**Mitochondrial import inner membrane translocase subunit TIM44 (5576864) in Aedes aegypti**

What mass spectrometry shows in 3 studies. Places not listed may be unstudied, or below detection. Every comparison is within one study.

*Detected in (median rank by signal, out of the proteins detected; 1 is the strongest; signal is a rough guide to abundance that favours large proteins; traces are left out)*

- adult female; rank 290 of 450 (1 study)
- testis (Aedes aegypti with Wolbachia pipientis); rank 670 of 2400 (1 study)
- Aag-2 cells (Aedes aegypti with Chikungunya virus); rank 720 of 1300 (1 study)
- Aag-2 cells; rank 780 of 1400 (1 study)

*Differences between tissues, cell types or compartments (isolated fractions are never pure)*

- early embryo vs testis, in Aedes aegypti: quantified only in testis (n=3)